**Macaca fascicularis GNB5 (G protein subunit beta 5) [A0A2K5WBM9]**

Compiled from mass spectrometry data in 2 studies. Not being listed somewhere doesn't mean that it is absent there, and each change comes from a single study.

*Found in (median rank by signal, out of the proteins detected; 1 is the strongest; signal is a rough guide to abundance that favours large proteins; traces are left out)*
- cerebral cortex [rank 450 of 5300 (1 study)]
- spinal cord [rank 1100 of 5200 (1 study)]

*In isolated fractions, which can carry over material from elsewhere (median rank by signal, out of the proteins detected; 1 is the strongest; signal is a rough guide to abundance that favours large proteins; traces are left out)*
- cerebral cortex, synaptosomes [rank 380 of 7900 (1 study)]